Title: COX5C, Cytochrome c oxidase 11 kD subunit in Chlamydomonas reinhardtii [CHLRE_03g157700v5]

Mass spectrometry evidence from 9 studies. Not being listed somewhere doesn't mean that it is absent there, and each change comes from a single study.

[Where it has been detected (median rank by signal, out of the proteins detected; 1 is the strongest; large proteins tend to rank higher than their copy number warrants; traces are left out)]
* cultured cells: no. 520 of 1900 (8 studies, middle half 350 to 670)

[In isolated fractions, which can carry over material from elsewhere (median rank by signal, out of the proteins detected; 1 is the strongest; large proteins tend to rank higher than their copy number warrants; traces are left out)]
* cultured cells, thylakoid membranes: no. 140 of 1300 (1 study)
* cultured cells, mitochondria: no. 140 of 600 (1 study)